Title: Protein CASC3 (casc-3) in Caenorhabditis elegans

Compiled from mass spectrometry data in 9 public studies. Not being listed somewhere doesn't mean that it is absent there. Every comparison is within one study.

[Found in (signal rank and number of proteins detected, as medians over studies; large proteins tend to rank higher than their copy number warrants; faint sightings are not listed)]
• whole organism | rank 2400 of 4900 (3 studies, 480 to 2900)
• whole animal | rank 2500 of 5000 (3 studies, 2400 to 3100)

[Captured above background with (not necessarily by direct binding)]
• unmodified C RNA bait vs beads only — streptavidin bead pull-downs from gravid adult Caenorhabditis elegans lysate — 6.8× (n=3)
• TurboID::PRG-1 pull-down vs TurboID::PIE-1 3'UTR control — TurboID proximity-labelling pull-downs from adult Caenorhabditis elegans — 2.5× (n=3)
• UV-crosslinked vs non-crosslinked oligo(dT) capture, wild type — oligo(dT) pull-downs from young adult wild-type Caenorhabditis elegans worms — 62× (n=2)
• UV-crosslinked vs non-crosslinked oligo(dT) capture, vhl-1(ok161) mutant — oligo(dT) pull-downs from young adult vhl-1(ok161) mutant Caenorhabditis elegans worms — 16× (n=2)

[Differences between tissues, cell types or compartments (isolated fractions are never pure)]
• gonad vs intestine, tissue pooled from five worms — Caenorhabditis elegans — quantified only in intestine, 5 worms (n=4)